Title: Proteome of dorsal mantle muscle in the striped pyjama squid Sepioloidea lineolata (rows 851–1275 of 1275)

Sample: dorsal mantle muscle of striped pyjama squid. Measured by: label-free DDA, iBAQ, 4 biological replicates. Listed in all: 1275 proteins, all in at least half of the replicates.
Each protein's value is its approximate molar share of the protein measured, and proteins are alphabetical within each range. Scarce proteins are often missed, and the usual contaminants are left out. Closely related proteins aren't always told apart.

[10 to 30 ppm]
  m.10059 (40S ribosomal protein S14)
  m.11420 (Translin)
  m.11423 (26S protease regulatory subunit 8)
  m.11895 (Arginase-1)
  m.12586
  m.13286 (D-dopachrome decarboxylase)
  m.14241 (Peptidyl-prolyl cis-trans isomerase B)
  m.1457 (Spermidine synthase)
  m.14601 (F-actin-capping protein subunit beta)
  m.14787 (Xaa-Pro aminopeptidase 1)
  m.14926 (Carboxypeptidase E)
  m.15412 (Translocon-associated protein subunit gamma)
  m.15725 (Voltage-dependent calcium channel subunit alpha-2/delta-2)
  m.15878 (NADH dehydrogenase)
  m.15894
  m.16040 (Ras-related protein Rab-11B)
  m.16590 (Dual specificity mitogen-activated protein kinase kinase 6)
  m.17061 (Pseudouridine-5'-phosphatase {ECO:0000312)
  m.1730 (Laminin subunit beta-1)
  m.17710 (NADH dehydrogenase)
  m.18106 (Dihydrolipoyllysine-residue acetyltransferase component of pyruvate dehydrogenase complex, mitochondrial)
  m.19000 (Glia maturation factor beta)
  m.19506 (Sorting nexin-2)
  m.19655 (Septin-7)
  m.20927 (Fibrinogen-like protein 1)
  m.20981 (Importin subunit beta-1)
  m.21051 (RNA-binding protein Nova-1)
  m.21157
  m.21430 (Histone H2B, gonadal)
  m.21499 (Methylmalonic aciduria and homocystinuria type C protein homolog)
  m.21945 (3-hydroxyisobutyrate dehydrogenase, mitochondrial)
  m.22449 (Uroporphyrinogen-III synthase)
  m.22886 (26S proteasome non-ATPase regulatory subunit 13)
  m.22930 (Ubiquitin-protein ligase E3B)
  m.23332 (Spliceosome RNA helicase Ddx39b)
  m.24139 (ER membrane protein complex subunit 1)
  m.24273 (Junctophilin-1)
  m.24733 (Aminoacyl tRNA synthase complex-interacting multifunctional protein 1)
  m.24750 (Ubiquitin carboxyl-terminal hydrolase isozyme L5)
  m.25832 (Squidulin)
  m.26619 (6-phosphofructo-2-kinase/fructose-2,6-bisphosphatase 3)
  m.27224 (Neutral and basic amino acid transport protein rBAT)
  m.27239 (Cytoplasmic dynein 1 light intermediate chain 2)
  m.27479 (Kinesin heavy chain)
  m.28068 (T-complex protein 1 subunit delta)
  m.28186 (Ras-related protein Rab-14)
  m.28563 (Phospholipid scramblase 1)
  m.29240 (Failed axon connections homolog)
  m.29344 (26S proteasome non-ATPase regulatory subunit 4)
  m.29428 (Glutamate receptor 2)
  m.29567
  m.29921 (Cytosolic 10-formyltetrahydrofolate dehydrogenase)
  m.30306 (Nascent polypeptide-associated complex subunit alpha)
  m.30569 (Filamin-A)
  m.30599 (Poly(ADP-ribose) glycohydrolase ARH3)
  m.31468 (Calcium-binding protein 39)
  m.31503 (Protein CutA homolog)
  m.32591 (Ryanodine receptor)
  m.32849 (60S ribosomal protein L24)
  m.33401 (40S ribosomal protein S13)
  m.33562 (Protein phosphatase 1B)
  m.33572 (Wiskott-Aldrich syndrome protein family member 3)
  m.33798 (Heat shock 70 kDa protein 4)
  m.34342 (Titin)
  m.34399 (C2 domain-containing protein 2-like)
  m.34492 (Multifunctional protein ADE2)
  m.35295 (Protein-glutamine gamma-glutamyltransferase K)
  m.35534 (Actin-related protein 2/3 complex subunit 2)
  m.35539 (Erlin-2 {ECO:0000250)
  m.35564 (Leucine-rich repeat-containing protein 20)
  m.35761 (Ubiquilin-1)
  m.36328 (O-methyltransferase MdmC)
  m.36651 (Syntaxin-binding protein 1)
  m.36660 (Mariner Mos1 transposase)
  m.36846 (Pyrroline-5-carboxylate reductase 3)
  m.36927 (Protein-glutamine gamma-glutamyltransferase K)
  m.37429 (NADH-ubiquinone oxidoreductase 75 kDa subunit, mitochondrial)
  m.37461 (Aldehyde dehydrogenase, mitochondrial)
  m.37593 (Peptidyl-prolyl cis-trans isomerase)
  m.37857 (Cytoplasmic dynein 1 heavy chain 1)
  m.38143 (Insulin-degrading enzyme)
  m.38695 (Puromycin-sensitive aminopeptidase)
  m.38977 (T-complex protein 1 subunit beta)
  m.39078 (Unc-112-related protein)
  m.3915 (Tyrosine--tRNA ligase, cytoplasmic)
  m.40629 (Tripartite motif-containing protein 45)
  m.40709 (Serpin B6)
  m.41071 (Glutamine synthetase)
  m.41390 (Cytochrome b-c1 complex subunit Rieske, mitochondrial)
  m.42330
  m.42811 (Trifunctional enzyme subunit alpha, mitochondrial)
  m.42929 (Protein wos2)
  m.43207 (Double-stranded RNA-specific editase 1)
  m.44409 (Nucleolin)
  m.44901 (KH domain-containing, RNA-binding, signal transduction-associated protein 3)
  m.44920 (Glycerol-3-phosphate dehydrogenase, mitochondrial)
  m.45052 (Gelsolin-like protein 2)
  m.45688 (Basic leucine zipper and W2 domain-containing protein 1)
  m.46063 (von Willebrand factor A domain-containing protein 5A)
  m.46102 (von Willebrand factor D and EGF domain-containing protein)
  m.4627 (Probable NADH dehydrogenase)
  m.46330 (Heterogeneous nuclear ribonucleoprotein L)
  m.46519 (Galectin-9)
  m.46887
  m.46895 (Titin)
  m.47501 (Protein quaking-B)
  m.47525 (V-type proton ATPase catalytic subunit A)
  m.48872 (26S proteasome non-ATPase regulatory subunit 12)
  m.48916
  m.49274 (40S ribosomal protein S9)
  m.49418
  m.49728 (Serine--tRNA ligase, cytoplasmic)
  m.50199
  m.50263 (Cathepsin B)
  m.52940 (Cytoplasmic dynein 1 heavy chain 1)
  m.54167 (Vacuolar protein sorting-associated protein 13A)
  m.5444
  m.55743 (Pyruvate carboxylase 1)
  m.55965 (Fibulin-1)
  m.5721 (Ras-related protein Rab-8A)
  m.57495 (Phosphoglucomutase-2)
  m.59370 (Ribokinase)
  m.59945 (Signal peptidase complex subunit 1)
  m.60010 (Prefoldin subunit 2)
  m.60146
  m.61027 (Calmodulin)
  m.61057 (Putative tyrosinase-like protein tyr-3)
  m.61275 (Anoctamin-5)
  m.61859 (UPF0687 protein C20orf27 homolog)
  m.7445 (60S ribosomal protein L10a-2)
  m.7697 (Moesin)
  m.9229 (60S ribosomal protein L35a)

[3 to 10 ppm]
  m.10063 (26S protease regulatory subunit 10B)
  m.1019
  m.10375 (Isovaleryl-CoA dehydrogenase, mitochondrial)
  m.10647 (Methionine adenosyltransferase 2 subunit beta)
  m.10870 (Core histone macro-H2A.1)
  m.11669 (Dipeptidase 1)
  m.11737 (Dolichol-phosphate mannosyltransferase subunit 1)
  m.12278 (Anoctamin-6)
  m.12482 (UPF0568 protein C14orf166 homolog)
  m.12618 (40S ribosomal protein S26)
  m.13290 (Proteasome subunit alpha type-2)
  m.13944 (T-complex protein 1 subunit eta)
  m.14036 (Ribosomal protein S6 kinase 2 alpha)
  m.14369 (Lipoamide acyltransferase component of branched-chain alpha-keto acid dehydrogenase complex, mitochondrial)
  m.14561 (NADH dehydrogenase)
  m.14893 (26S protease regulatory subunit 4)
  m.1504 (Arachidonate 5-lipoxygenase)
  m.15636 (40S ribosomal protein S5)
  m.16108 (Transforming growth factor-beta-induced protein ig-h3)
  m.16210 (Glutathione reductase, mitochondrial)
  m.16951 (Diphosphomevalonate decarboxylase)
  m.17230 (Omega-amidase NIT2)
  m.17534 (Twitchin {ECO:0000303)
  m.17588 (60S ribosomal protein L7a)
  m.18058 (Serine/threonine-protein phosphatase PP2A)
  m.18271 (Mitogen-activated protein kinase 1)
  m.18293 (60S ribosomal protein L27)
  m.18387 (60S ribosomal protein L11)
  m.18539 (Succinyl-CoA ligase)
  m.18670 (Neurexin-4)
  m.18762 (Protein arginine N-methyltransferase 1)
  m.18919 (Phospholipase B-like 1)
  m.18937 (Medium-chain specific acyl-CoA dehydrogenase, mitochondrial)
  m.19378 (Lysine--tRNA ligase)
  m.20147 (Counting factor associated protein D)
  m.20240 (Ectonucleoside triphosphate diphosphohydrolase 8)
  m.20710
  m.21029
  m.21239 (Alanine aminotransferase 2)
  m.21344 (Sorting and assembly machinery component 50 homolog)
  m.21898 (Alpha-parvin)
  m.21900 (Asparagine--tRNA ligase, cytoplasmic)
  m.22032 (Vesicle-trafficking protein SEC22b)
  m.22094 (Dolichyl-diphosphooligosaccharide--protein glycosyltransferase subunit 1)
  m.22165 (Acetyl-coenzyme A synthetase, cytoplasmic)
  m.22199 (Tumor protein D52)
  m.2227 (Tissue factor pathway inhibitor)
  m.22477 (WSC domain-containing protein 2)
  m.22961 (Arsenite methyltransferase)
  m.23370 (Reticulocalbin-2)
  m.23874
  m.24226 (Myeloma-overexpressed gene 2 protein homolog)
  m.24369 (Chloride intracellular channel protein 5)
  m.24514 (26S protease regulatory subunit 6A)
  m.24934 (Putative aquaporin-10)
  m.24952 (Myosin light chain kinase, smooth muscle)
  m.25603 (ATP-citrate synthase)
  m.26048 (Tyrosine-protein kinase Src42A)
  m.26049 (D-beta-hydroxybutyrate dehydrogenase, mitochondrial)
  m.26168 (60S ribosomal protein L6)
  m.26341 (Cytospin-A)
  m.26573 (Ornithine carbamoyltransferase, mitochondrial)
  m.26641
  m.26732 (Collagen alpha-1(XII) chain)
  m.27092 (Adenylate kinase 2, mitochondrial {ECO:0000255)
  m.27147 (Dehydrogenase/reductase SDR family member 12)
  m.27322 (Inter-alpha-trypsin inhibitor heavy chain H3)
  m.29415 (Cytochrome c1, heme protein, mitochondrial)
  m.29514 (GDP-L-fucose synthase)
  m.29748 (NAD(P) transhydrogenase, mitochondrial)
  m.29891
  m.30103 (14-3-3 protein zeta)
  m.30305 (Sulfotransferase 6B1)
  m.30384 (Aldehyde dehydrogenase family 3 member B1)
  m.30615 (26S proteasome non-ATPase regulatory subunit 14)
  m.30747 (Kynurenine--oxoglutarate transaminase 3)
  m.30837 (Cytoplasmic dynein 1 intermediate chain 2)
  m.31126 (Propionyl-CoA carboxylase beta chain, mitochondrial)
  m.31257 (Myotrophin)
  m.31367 (Norsolorinic acid reductase A)
  m.31559 (Vesicle-fusing ATPase)
  m.31733 (Glucose-6-phosphate 1-dehydrogenase)
  m.31825 (3'(2'),5'-bisphosphate nucleotidase 1)
  m.32122 (Paxillin)
  m.32151 (Sorbin and SH3 domain-containing protein 1)
  m.32277 (Plasminogen activator inhibitor 1 RNA-binding protein)
  m.32332 (EH domain-containing protein 1 {ECO:0000305})
  m.32600 (Protein lin-7 homolog C)
  m.32801 (Tubulin alpha chain, testis-specific)
  m.32950
  m.33025 (Acylamino-acid-releasing enzyme)
  m.33341 (26S protease regulatory subunit 7)
  m.33375 (MICOS complex subunit Mic19)
  m.33410 (Ribonuclease UK114)
  m.33859 (Wolframin)
  m.33860 (T-complex protein 1 subunit epsilon)
  m.33970 (UTP--glucose-1-phosphate uridylyltransferase)
  m.34137 (Reticulon-4)
  m.34155 (Protein scribble homolog)
  m.34249 (T-complex protein 1 subunit gamma)
  m.34367 (Septin-2)
  m.34487 (AP-1 complex subunit beta-1)
  m.34709 (Aldo-keto reductase family 1 member B10)
  m.34830 (DnaJ homolog subfamily B member 4)
  m.35 (Putative peptidyl-prolyl cis-trans isomerase dodo)
  m.35041 (Regucalcin)
  m.35088 (Ribose-phosphate pyrophosphokinase 3, chloroplastic)
  m.35315 (26S proteasome non-ATPase regulatory subunit 1)
  m.35324 (Alanine--tRNA ligase, cytoplasmic {ECO:0000255)
  m.35701 (Rhomboid-related protein 2)
  m.35737 (Phosphotriesterase-related protein)
  m.35964 (Fragile X mental retardation syndrome-related protein 1 homolog B)
  m.36162 (Vacuolar protein sorting-associated protein 35)
  m.36232
  m.36327 (O-methyltransferase MdmC)
  m.36509 (Dynamin-1-like protein)
  m.36521 (26S proteasome non-ATPase regulatory subunit 2)
  m.36534 (Deoxyribonuclease gamma)
  m.36609 (Glutamine--tRNA ligase)
  m.37041 (Neuronal calcium sensor 1)
  m.37199
  m.37584 (Peptidyl-prolyl cis-trans isomerase)
  m.37627 (Heme oxygenase 1)
  m.38140 (E3 ubiquitin-protein ligase mib1)
  m.38204 (Enoyl-)
  m.38288 (Alpha-2-macroglobulin-like protein 1)
  m.38864 (Heterogeneous nuclear ribonucleoprotein K)
  m.38967 (DnaJ homolog subfamily A member 1)
  m.38992
  m.39327 (Importin-5)
  m.40216 (Protein-glutamine gamma-glutamyltransferase K)
  m.40350 (Uncharacterized oxidoreductase At1g06690, chloroplastic)
  m.4052 (Trans-1,2-dihydrobenzene-1,2-diol dehydrogenase)
  m.41247 (26S proteasome non-ATPase regulatory subunit 11B)
  m.41378 (Riboflavin kinase)
  m.41761
  m.41924
  m.42014 (Serine/threonine-protein phosphatase 2A 56 kDa regulatory subunit alpha isoform)
  m.42426 (S-phase kinase-associated protein 1)
  m.42440 (V-type proton ATPase subunit C 1-A)
  m.42709 (Septin-11)
  m.42903 (Persulfide dioxygenase ETHE1, mitochondrial)
  m.43016 (Ribosome maturation protein SBDS)
  m.43041 (Dystrophin)
  m.43061 (N-acetyl-D-glucosamine kinase)
  m.43086 (Translocon-associated protein subunit alpha)
  m.43097 (Soma ferritin)
  m.43209 (Double-stranded RNA-specific editase 1)
  m.44102 (Splicing factor 3A subunit 1)
  m.44377 (Protein henna)
  m.4449 (Ribose-5-phosphate isomerase)
  m.44629 (Cartilage matrix protein)
  m.44910
  m.45078
  m.45128 (N-terminal EF-hand calcium-binding protein 3)
  m.45263 (60S ribosomal protein L18a)
  m.45446 (Eukaryotic translation initiation factor 3 subunit G {ECO:0000255)
  m.45743 (C3 and PZP-like alpha-2-macroglobulin domain-containing protein 8)
  m.45848 (T-complex protein 1 subunit theta)
  m.45910 (Tubulin alpha-1C chain)
  m.46444 (Protein asteroid homolog 1)
  m.46641 (Calcyphosin-like protein)
  m.47157 (Myosin-IIIb)
  m.47185 (Lambda-crystallin homolog)
  m.47235 (Talin-1)
  m.47287 (Hsc70-interacting protein)
  m.47426 (UDP-glucuronosyltransferase 2C1)
  m.47906 (Spectrin alpha chain)
  m.48463 (L-xylulose reductase)
  m.48844 (Ankyrin repeat domain-containing protein 29)
  m.49461 (6-phosphogluconolactonase)
  m.49536 (DnaJ homolog subfamily C member 13)
  m.49816
  m.50746
  m.51489 (Phosphatidylinositol 5-phosphate 4-kinase type-2 beta)
  m.5213 (Glypican-6)
  m.52169
  m.5266
  m.5470 (Fumarylacetoacetate hydrolase domain-containing protein 2)
  m.55612
  m.5570 (Profilin-1B)
  m.58007 (Adenine phosphoribosyltransferase)
  m.59429 (Calpain-B)
  m.59663 (Major heat shock 70 kDa protein Ba)
  m.61227 (Heme-binding protein 2)
  m.614 (Fumarate hydratase class I, aerobic {ECO:0000303)
  m.7684 (26S proteasome non-ATPase regulatory subunit 8)
  m.8643
  m.8827 (Dolichyl-diphosphooligosaccharide--protein glycosyltransferase subunit 2)
  m.9041 (6-phosphogluconate dehydrogenase, decarboxylating)
  m.9457 (Peroxiredoxin-4)
  m.958 (Dystonin)
  m.9931

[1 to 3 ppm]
  m.11463 (Sorting nexin-6)
  m.11506
  m.12398
  m.1260 (Phospholysine phosphohistidine inorganic pyrophosphate phosphatase)
  m.12619 (Hexokinase)
  m.13068 (Collagen alpha-1(XII) chain)
  m.14606 (60S ribosomal protein L35)
  m.15384 (Elongation factor Tu, mitochondrial)
  m.16755 (Putative amine oxidase)
  m.17616 (Threonine--tRNA ligase, cytoplasmic)
  m.18785 (Ras-related protein Rab-3)
  m.18929
  m.19276 (Dolichyl-diphosphooligosaccharide--protein glycosyltransferase 48 kDa subunit)
  m.19439 (Histone H2B.3)
  m.20136 (Metabotropic glutamate receptor 7)
  m.20226 (Integrin alpha-6)
  m.20866
  m.22136 (Very long-chain specific acyl-CoA dehydrogenase, mitochondrial)
  m.22719 (Aspartate aminotransferase)
  m.23369
  m.23484 (Succinate dehydrogenase)
  m.23528 (Proteasome subunit alpha type-5)
  m.24849 (Calcium-activated potassium channel slowpoke)
  m.25599 (Glyoxalase domain-containing protein 4)
  m.27119 (Phenylalanine--tRNA ligase alpha subunit B)
  m.27869 (ATP-dependent 6-phosphofructokinase, platelet type {ECO:0000255)
  m.28697 (Mitochondrial import receptor subunit TOM70)
  m.28965 (Coatomer subunit gamma-2)
  m.29734 (Nuclear receptor corepressor 1)
  m.29987 (Protein DEK)
  m.30076 (Eukaryotic translation initiation factor 3 subunit A {ECO:0000255)
  m.30401
  m.31424 (Cadherin-87A)
  m.31995 (Voltage-dependent L-type calcium channel subunit beta-2)
  m.32728 (Phenylalanine--tRNA ligase beta subunit)
  m.33471 (Cystathionine gamma-lyase)
  m.33529 (Opioid growth factor receptor-like protein 1)
  m.34507 (Serine/threonine-protein kinase TAO3)
  m.34899 (Valine--tRNA ligase)
  m.35574 (Sulfide:quinone oxidoreductase, mitochondrial)
  m.35622 (Fibrillin-2)
  m.35707 (Probable ATP-dependent RNA helicase DDX17)
  m.35744 (Metabotropic glutamate receptor 3)
  m.35987 (Cytoplasmic FMR1-interacting protein)
  m.36406 (Probable metabotropic glutamate receptor mgl-1)
  m.36707 (Tumor protein D52)
  m.37049 (Stereocilin)
  m.3819 (Eukaryotic translation initiation factor 2A)
  m.38450 (Aspartate--tRNA ligase, cytoplasmic)
  m.38544 (Hydroxysteroid dehydrogenase-like protein 2)
  m.3950 (Alpha-soluble NSF attachment protein)
  m.39527 (Protocadherin Fat 4)
  m.39604 (Inter-alpha-trypsin inhibitor heavy chain H3)
  m.40241
  m.41748 (Unconventional myosin-VI)
  m.41853 (MAM and LDL-receptor class A domain-containing protein 1)
  m.424 (Arylacetamide deacetylase)
  m.42663 (MAGUK p55 subfamily member 6)
  m.42868 (cAMP-dependent protein kinase type II regulatory subunit)
  m.43425 (N-acetylated-alpha-linked acidic dipeptidase 2)
  m.43929 (Aspartyl/asparaginyl beta-hydroxylase)
  m.44401 (Cubilin)
  m.44684 (Ubiquitin carboxyl-terminal hydrolase 14)
  m.44921 (Adenylosuccinate synthetase isozyme 1 {ECO:0000255)
  m.45781 (Serine/arginine-rich splicing factor 2)
  m.46564 (2-oxoisovalerate dehydrogenase subunit alpha, mitochondrial)
  m.46704 (Guanine nucleotide-binding protein G(s) subunit alpha)
  m.47890 (Spectrin beta chain)
  m.47929 (Spectrin alpha chain)
  m.48548 (RNA binding motif protein, X-linked-like-1)
  m.49522 (Endoplasmic reticulum resident protein 44)
  m.49825 (Inosine-5'-monophosphate dehydrogenase 1b {ECO:0000255)
  m.53868 (Phosphorylase b kinase regulatory subunit beta)
  m.57570 (E3 ubiquitin-protein ligase HERC2)
  m.7243 (Opioid growth factor receptor-like protein 1)
  m.9798 (60S ribosomal protein L13)

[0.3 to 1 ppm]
  m.11781 (26S protease regulatory subunit 6B)
  m.15198
  m.1594 (Mitogen-activated protein kinase kinase kinase 15)
  m.22988 (Glycerol-3-phosphate dehydrogenase, mitochondrial)
  m.24156 (Protein transport protein Sec31A)
  m.24742 (Aminoacyl tRNA synthase complex-interacting multifunctional protein 2)
  m.28869 (Calcium-dependent protein kinase C)
  m.29248 (Structural polyprotein)
  m.29488 (Golgi-associated plant pathogenesis-related protein 1)
  m.30989 (Disks large-associated protein 1)
  m.31835 (Sacsin)
  m.34821 (UDP-N-acetylhexosamine pyrophosphorylase)
  m.36811 (Eukaryotic translation initiation factor 3 subunit L {ECO:0000255)
  m.37300 (Coatomer subunit beta')
  m.38002 (E3 ubiquitin-protein ligase NEDD4-like)
  m.40687 (Zinc finger protein 609)
  m.41932
  m.42775 (ATP-dependent RNA helicase A)
  m.44651 (Inter-alpha-trypsin inhibitor heavy chain H3)
  m.48684 (Cadherin EGF LAG seven-pass G-type receptor 1)
  m.48764 (Receptor-type tyrosine-protein phosphatase delta)
  m.49233 (Spectrin beta chain, non-erythrocytic 2)
  m.50989 (Integrin alpha-8)

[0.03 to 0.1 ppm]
  m.33486 (Tyrosine-protein kinase PR2)